# ESYT1 (Extended synaptotagmin 1) in Macaca fascicularis [A0A2K5WF44]

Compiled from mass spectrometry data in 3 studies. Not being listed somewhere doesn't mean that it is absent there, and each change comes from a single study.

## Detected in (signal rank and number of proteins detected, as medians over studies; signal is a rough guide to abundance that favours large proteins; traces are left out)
- liver	#590 of 4300 (1 study)
- spinal cord	#720 of 5200 (1 study)
- cerebral cortex	#1100 of 5300 (1 study)

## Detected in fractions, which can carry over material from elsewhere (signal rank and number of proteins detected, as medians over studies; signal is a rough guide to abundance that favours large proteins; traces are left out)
- cerebral cortex, synaptosomes	#1800 of 7900 (1 study)